## NDUFAF4, NADH dehydrogenase [ubiquinone] 1 alpha subcomplex assembly factor 4 in Gallus gallus

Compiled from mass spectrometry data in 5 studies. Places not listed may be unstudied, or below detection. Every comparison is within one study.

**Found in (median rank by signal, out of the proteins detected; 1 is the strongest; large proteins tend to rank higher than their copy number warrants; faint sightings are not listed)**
* DT40 cells	rank 2300 of 6100 (1 study)
* midbrain	rank 2500 of 5800 (1 study)
* liver	rank 2500 of 5300 (1 study)
* chondrogenic micromass culture	rank 3200 of 5900 (1 study)

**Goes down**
* chondrogenic micromass cultures from chicken embryonic limb bud chondroprogenitor cells | day 6 vs day 1 of chondrogenic culture | 2.8x (n=3)

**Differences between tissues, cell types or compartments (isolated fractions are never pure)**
* Gallus gallus embryo cells | migrasomes (trypsin) vs cell body | 1.7x higher (n=2)